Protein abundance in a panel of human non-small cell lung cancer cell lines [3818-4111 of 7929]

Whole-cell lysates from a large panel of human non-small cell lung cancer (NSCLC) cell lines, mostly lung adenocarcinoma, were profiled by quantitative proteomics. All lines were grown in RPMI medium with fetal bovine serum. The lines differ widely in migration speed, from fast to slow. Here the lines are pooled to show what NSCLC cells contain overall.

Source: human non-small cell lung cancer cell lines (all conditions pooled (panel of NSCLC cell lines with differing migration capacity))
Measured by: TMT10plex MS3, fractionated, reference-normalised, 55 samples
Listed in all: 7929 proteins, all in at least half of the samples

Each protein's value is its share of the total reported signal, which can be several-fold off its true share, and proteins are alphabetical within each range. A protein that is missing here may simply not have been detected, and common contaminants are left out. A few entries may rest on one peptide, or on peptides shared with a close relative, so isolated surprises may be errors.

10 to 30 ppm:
AAR2 (Protein AAR2 homolog)
ABCD3 (ATP-binding cassette sub-family D member 3)
ABI2 (Abl interactor 2)
ACAD10 (Acyl-CoA dehydrogenase family member 10)
ADPGK (ADP-dependent glucokinase)
AFF4 (AF4/FMR2 family member 4)
AJUBA (LIM domain-containing protein ajuba)
ALG2 (Alpha-1,3/1,6-mannosyltransferase ALG2)
AMOTL2 (Angiomotin-like protein 2)
ANAPC4 (Anaphase-promoting complex subunit 4)
ANKS1A (Ankyrin repeat and SAM domain-containing protein 1A)
AP1S1 (AP-1 complex subunit sigma-1A)
ARHGEF11 (Rho guanine nucleotide exchange factor 11)
ARL1 (ADP-ribosylation factor-like protein 1)
ATAD3B (ATPase family AAA domain-containing protein 3B)
ATG2A (Autophagy-related protein 2 homolog A)
ATP5ME (ATP synthase F(0) complex subunit e, mitochondrial)
ATP9B (Probable phospholipid-transporting ATPase IIB)
ATXN3 (Ataxin-3)
AURKB (Aurora kinase B)
AVEN (Cell death regulator Aven)
BAD (Bcl2-associated agonist of cell death)
BAZ1A (Bromodomain adjacent to zinc finger domain protein 1A)
BCS1L (Mitochondrial chaperone BCS1)
BORCS6 (BLOC-1-related complex subunit 6)
C11orf54 (Ester hydrolase C11orf54)
C1D (Nuclear nucleic acid-binding protein C1D)
C5orf24 (UPF0461 protein C5orf24)
C6orf132 (Uncharacterized protein C6orf132)
CACTIN (Splicing factor Cactin)
CAMSAP3 (Calmodulin-regulated spectrin-associated protein 3)
CANT1 (Soluble calcium-activated nucleotidase 1)
CAPS (Calcyphosin)
CCDC186 (Coiled-coil domain-containing protein 186)
CCDC47 (PAT complex subunit CCDC47)
CCDC86 (Coiled-coil domain-containing protein 86)
CDC40 (Pre-mRNA-processing factor 17)
CDK2 (Cyclin-dependent kinase 2)
CDK5RAP2 (CDK5 regulatory subunit-associated protein 2)
CDYL (Chromodomain Y-like protein)
CEBPB (CCAAT/enhancer-binding protein beta)
CEMIP2 (Cell surface hyaluronidase CEMIP2)
CENPB (Major centromere autoantigen B)
CEP250 (Centrosome-associated protein CEP250)
CEP41 (Centrosomal protein of 41 kDa)
CHD2 (Chromodomain-helicase-DNA-binding protein 2)
CHD3 (Chromodomain-helicase-DNA-binding protein 3)
CHP1 (Calcineurin B homologous protein 1)
CIC (Protein capicua homolog)
COA4 (Cytochrome c oxidase assembly factor 4 homolog, mitochondrial)
COBLL1 (Cordon-bleu protein-like 1)
COMMD1 (COMM domain-containing protein 1)
COMMD2 (COMM domain-containing protein 2)
COMMD4 (COMM domain-containing protein 4)
COMMD8 (COMM domain-containing protein 8)
COQ7 (NADPH-dependent 3-demethoxyubiquinone 3-hydroxylase, mitochondrial)
COQ8A (Atypical kinase COQ8A, mitochondrial)
CPPED1 (Serine/threonine-protein phosphatase CPPED1)
CSTF2T (Cleavage stimulation factor subunit 2 tau variant)
CTDP1 (RNA polymerase II subunit A C-terminal domain phosphatase)
CTU2 (Cytoplasmic tRNA 2-thiolation protein 2)
DAB2 (Disabled homolog 2)
DAPK3 (Death-associated protein kinase 3)
DDX28 (Probable ATP-dependent RNA helicase DDX28)
DDX60 (Probable ATP-dependent RNA helicase DDX60)
DHRS7 (Dehydrogenase/reductase SDR family member 7)
DIMT1 (Dimethyladenosine transferase)
DNLZ (DNL-type zinc finger protein)
DPYD (Dihydropyrimidine dehydrogenase [NADP(+)])
DPYSL5 (Dihydropyrimidinase-related protein 5)
DR1 (Protein Dr1)
DUS1L (tRNA-dihydrouridine(16/17) synthase [NAD(P)(+)]-like)
DVL2 (Segment polarity protein dishevelled homolog DVL-2)
DVL3 (Segment polarity protein dishevelled homolog DVL-3)
DYRK1B (Dual specificity tyrosine-phosphorylation-regulated kinase 1B)
ELOA (Elongin-A)
EMD (Emerin)
EP400 (E1A-binding protein p400)
EPDR1 (Mammalian ependymin-related protein 1)
EPM2AIP1 (EPM2A-interacting protein 1)
ERCC1 (DNA excision repair protein ERCC-1)
ERI1 (3'-5' exoribonuclease 1)
ERI3 (ERI1 exoribonuclease 3)
EXOSC1 (Exosome complex component CSL4)
EZH2 (Histone-lysine N-methyltransferase EZH2)
FAM83D (Protein FAM83D)
FTH1 (Ferritin heavy chain)
FUCA2 (Plasma alpha-L-fucosidase)
GABARAPL2 (Gamma-aminobutyric acid receptor-associated protein-like 2)
GALK2 (N-acetylgalactosamine kinase)
GEMIN8 (Gem-associated protein 8)
GET4 (Golgi to ER traffic protein 4 homolog)
GFPT2 (Glutamine--fructose-6-phosphate aminotransferase [isomerizing] 2)
GGA1 (ADP-ribosylation factor-binding protein GGA1)
GGA2 (ADP-ribosylation factor-binding protein GGA2)
GGT3P (Putative glutathione hydrolase 3 proenzyme)
GINS4 (DNA replication complex GINS protein SLD5)
GK3 (Glycerol kinase 3)
GNA13 (Guanine nucleotide-binding protein subunit alpha-13)
GRB10 (Growth factor receptor-bound protein 10)
GSKIP (GSK3B-interacting protein)
GTF2E1 (General transcription factor IIE subunit 1)
GTF2H4 (General transcription factor IIH subunit 4)
GTF3C3 (General transcription factor 3C polypeptide 3)
HACD3 (Very-long-chain (3R)-3-hydroxyacyl-CoA dehydratase 3)
HAUS6 (HAUS augmin-like complex subunit 6)
HDHD2 (Haloacid dehalogenase-like hydrolase domain-containing protein 2)
HELZ2 (3'-5' exoribonuclease HELZ2)
HID1 (Protein HID1)
HIRIP3 (HIRA-interacting protein 3)
HKDC1 (Hexokinase HKDC1)
HPS6 (BLOC-2 complex member HPS6)
ICAM5 (Intercellular adhesion molecule 5)
IFIT3 (Interferon-induced protein with tetratricopeptide repeats 3)
IFT22 (Intraflagellar transport protein 22 homolog)
INTS5 (Integrator complex subunit 5)
ITPR3 (Inositol 1,4,5-trisphosphate-gated calcium channel ITPR3)
JCAD (Junctional cadherin 5-associated protein)
JUNB (Transcription factor JunB)
KCMF1 (E3 ubiquitin-protein ligase KCMF1)
KDM1B (Lysine-specific histone demethylase 2)
KIF15 (Kinesin-like protein KIF15)
KIFAP3 (Kinesin-associated protein 3)
LGALSL (Galectin-related protein)
LIN54 (Protein lin-54 homolog)
LPIN1 (Phosphatidate phosphatase LPIN1)
LRIF1 (Ligand-dependent nuclear receptor-interacting factor 1)
LYSMD2 (LysM and putative peptidoglycan-binding domain-containing protein 2)
MAGED1 (Melanoma-associated antigen D1)
MAGI3 (Membrane-associated guanylate kinase, WW and PDZ domain-containing protein 3)
MAN2C1 (Alpha-mannosidase 2C1)
MANBA (Beta-mannosidase)
MAPRE2 (Microtubule-associated protein RP/EB family member 2)
MB21D2 (Nucleotidyltransferase MB21D2)
MCM10 (Protein MCM10 homolog)
MECP2 (Methyl-CpG-binding protein 2)
MED12 (Mediator of RNA polymerase II transcription subunit 12)
MED14 (Mediator of RNA polymerase II transcription subunit 14)
MED17 (Mediator of RNA polymerase II transcription subunit 17)
MED23 (Mediator of RNA polymerase II transcription subunit 23)
MED24 (Mediator of RNA polymerase II transcription subunit 24)
MED4 (Mediator of RNA polymerase II transcription subunit 4)
METTL13 (eEF1A lysine and N-terminal methyltransferase)
MOB2 (MOB kinase activator 2)
MORF4L2 (Mortality factor 4-like protein 2)
MPZL1 (Myelin protein zero-like protein 1)
MRPL14 (Large ribosomal subunit protein uL14m)
MRPL47 (Large ribosomal subunit protein uL29m)
MRPS10 (Small ribosomal subunit protein uS10m)
MTG1 (Mitochondrial ribosome-associated GTPase 1)
MTMR1 (Phosphatidylinositol-3-phosphate phosphatase MTMR1)
MTMR2 (Phosphatidylinositol-3,5-bisphosphate 3-phosphatase MTMR2)
MTMR3 (Phosphatidylinositol-3,5-bisphosphate 3-phosphatase MTMR3)
MTMR6 (Phosphatidylinositol-3,5-bisphosphate 3-phosphatase MTMR6)
MTX1 (Metaxin-1)
MUC5B (Mucin-5B)
NAA30 (N-alpha-acetyltransferase 30)
NCAPG2 (Condensin-2 complex subunit G2)
NCDN (Neurochondrin)
NCOA7 (Nuclear receptor coactivator 7)
NDUFAB1 (Acyl carrier protein, mitochondrial)
NDUFAF5 (Arginine-hydroxylase NDUFAF5, mitochondrial)
NDUFB5 (NADH dehydrogenase [ubiquinone] 1 beta subcomplex subunit 5, mitochondrial)
NDUFB7 (NADH dehydrogenase [ubiquinone] 1 beta subcomplex subunit 7)
NEDD4L (E3 ubiquitin-protein ligase NEDD4-like)
NME4 (Nucleoside diphosphate kinase, mitochondrial)
NOL8 (Nucleolar protein 8)
NOM1 (Nucleolar MIF4G domain-containing protein 1)
NOVA1 (RNA-binding protein Nova-1)
NR2C2 (Nuclear receptor subfamily 2 group C member 2)
NRBF2 (Nuclear receptor-binding factor 2)
NUSAP1 (Nucleolar and spindle-associated protein 1)
OGFOD1 (Prolyl 3-hydroxylase OGFOD1)
OSBPL10 (Oxysterol-binding protein-related protein 10)
OSMR (Oncostatin-M-specific receptor subunit beta)
OSTM1 (Osteopetrosis-associated transmembrane protein 1)
OTUD4 (OTU domain-containing protein 4)
OXR1 (Oxidation resistance protein 1)
PAK1IP1 (p21-activated protein kinase-interacting protein 1)
PARP12 (Protein mono-ADP-ribosyltransferase PARP12)
PCTP (Phosphatidylcholine transfer protein)
PEX1 (Peroxisomal ATPase PEX1)
PEX14 (Peroxisomal membrane protein PEX14)
PEX6 (Peroxisomal ATPase PEX6)
PGK2 (Phosphoglycerate kinase 2)
PIM1 (Serine/threonine-protein kinase pim-1)
PKLR (Pyruvate kinase PKLR)
PNMA2 (Paraneoplastic antigen Ma2)
POLA1 (DNA polymerase alpha catalytic subunit)
POLR2C (DNA-directed RNA polymerase II subunit RPB3)
POLR2M (DNA-directed RNA polymerase II subunit GRINL1A)
POLR3C (DNA-directed RNA polymerase III subunit RPC3)
POLR3E (DNA-directed RNA polymerase III subunit RPC5)
POLR3F (DNA-directed RNA polymerase III subunit RPC6)
PPIL2 (RING-type E3 ubiquitin-protein ligase PPIL2)
PREPL (Prolyl endopeptidase-like)
PRKAB1 (5'-AMP-activated protein kinase subunit beta-1)
PRPF38A (Pre-mRNA-splicing factor 38A)
PRUNE1 (Exopolyphosphatase PRUNE1)
PSMG4 (Proteasome assembly chaperone 4)
PTCD1 (Pentatricopeptide repeat-containing protein 1, mitochondrial)
PTPN9 (Tyrosine-protein phosphatase non-receptor type 9)
PTRH1 (Peptidyl-tRNA hydrolase)
PTS (6-pyruvoyl tetrahydrobiopterin synthase)
QSER1 (Glutamine and serine-rich protein 1)
RAB21 (Ras-related protein Rab-21)
RAB2A (Ras-related protein Rab-2A)
RABEPK (Rab9 effector protein with kelch motifs)
RALBP1 (RalA-binding protein 1)
RALGAPA1 (Ral GTPase-activating protein subunit alpha-1)
RANBP10 (Ran-binding protein 10)
RANBP9 (Ran-binding protein 9)
RBM8A (RNA-binding protein 8A)
RBSN (Rabenosyn-5)
RDH11 (Retinol dehydrogenase 11)
RELB (Transcription factor RelB)
RFX1 (MHC class II regulatory factor RFX1)
RIOX1 (Ribosomal oxygenase 1)
RIOX2 (Ribosomal oxygenase 2)
RNASEH2C (Ribonuclease H2 subunit C)
RNF7 (RING-box protein 2)
RPS28 (Small ribosomal subunit protein eS28)
RRM2B (Ribonucleoside-diphosphate reductase subunit M2 B)
RRP7A (Ribosomal RNA-processing protein 7 homolog A)
RSBN1L (Lysine-specific demethylase RSBN1L)
RXRB (Retinoic acid receptor RXR-beta)
S100A8 (Protein S100-A8)
SAP30BP (SAP30-binding protein)
SCIN (Scinderin)
SEC61B (Protein transport protein Sec61 subunit beta)
SH3BP4 (SH3 domain-binding protein 4)
SH3D19 (SH3 domain-containing protein 19)
SIKE1 (Suppressor of IKBKE 1)
SLC12A2 (Solute carrier family 12 member 2)
SMARCAL1 (SWI/SNF-related matrix-associated actin-dependent regulator of chromatin subfamily A-like protein 1)
SMC6 (Structural maintenance of chromosomes protein 6)
SMG1 (Serine/threonine-protein kinase SMG1)
SMN1 (Survival motor neuron protein)
SNCA (Alpha-synuclein)
SNTB1 (Beta-1-syntrophin)
SNX15 (Sorting nexin-15)
SPTLC2 (Serine palmitoyltransferase 2)
SRFBP1 (Serum response factor-binding protein 1)
SRPK2 (SRSF protein kinase 2)
STAG1 (Cohesin subunit SA-1)
TAF12 (Transcription initiation factor TFIID subunit 12)
TAF7 (Transcription initiation factor TFIID subunit 7)
TAF9 (Transcription initiation factor TFIID subunit 9)
TAOK1 (Serine/threonine-protein kinase TAO1)
TDRD3 (Tudor domain-containing protein 3)
TDRD7 (Tudor domain-containing protein 7)
TEP1 (Telomerase protein component 1)
TERF2 (Telomeric repeat-binding factor 2)
TFPI2 (Tissue factor pathway inhibitor 2)
TIMM10B (Mitochondrial import inner membrane translocase subunit Tim10 B)
TMED3 (Transmembrane emp24 domain-containing protein 3)
TMEM214 (Transmembrane protein 214)
TOMM22 (Mitochondrial import receptor subunit TOM22 homolog)
TP53RK (EKC/KEOPS complex subunit TP53RK)
TRAPPC1 (Trafficking protein particle complex subunit 1)
TRIM65 (E3 ubiquitin-protein ligase TRIM65)
TRMT1 (tRNA (guanine(26)-N(2))-dimethyltransferase)
TRMT2A (tRNA (uracil-5-)-methyltransferase homolog A)
TRNAU1AP (tRNA selenocysteine 1-associated protein 1)
TSPYL1 (Testis-specific Y-encoded-like protein 1)
TSSC4 (U5 small nuclear ribonucleoprotein TSSC4)
TTC27 (Tetratricopeptide repeat protein 27)
TWSG1 (Twisted gastrulation protein homolog 1)
TXN2 (Thioredoxin, mitochondrial)
UBASH3B (Ubiquitin-associated and SH3 domain-containing protein B)
UBE2R2 (Ubiquitin-conjugating enzyme E2 R2)
UQCC6 (Ubiquinol-cytochrome c reductase complex assembly factor 6)
USP16 (Ubiquitin carboxyl-terminal hydrolase 16)
UXT (Protein UXT)
VAPA (Vesicle-associated membrane protein-associated protein A)
VKORC1L1 (Vitamin K epoxide reductase complex subunit 1-like protein 1)
VWA5A (von Willebrand factor A domain-containing protein 5A)
WAC (WW domain-containing adapter protein with coiled-coil)
WDR74 (WD repeat-containing protein 74)
WIPI2 (WD repeat domain phosphoinositide-interacting protein 2)
WRAP73 (WD repeat-containing protein WRAP73)
YTHDC2 (3'-5' RNA helicase YTHDC2)
ZCRB1 (Zinc finger CCHC-type and RNA-binding motif-containing protein 1)
ZFAND1 (AN1-type zinc finger protein 1)
ZFAND5 (AN1-type zinc finger protein 5)
ZFP91 (E3 ubiquitin-protein ligase ZFP91)
ZFYVE1 (Zinc finger FYVE domain-containing protein 1)
ZMYM2 (Zinc finger MYM-type protein 2)
ZNF148 (Zinc finger protein 148)
ZNF318 (Zinc finger protein 318)
ZNF451 (E3 SUMO-protein ligase ZNF451)
ZNG1C (Zinc-regulated GTPase metalloprotein activator 1C)
ZWILCH (Protein zwilch homolog)
ZZEF1 (Zinc finger ZZ-type and EF-hand domain-containing protein 1)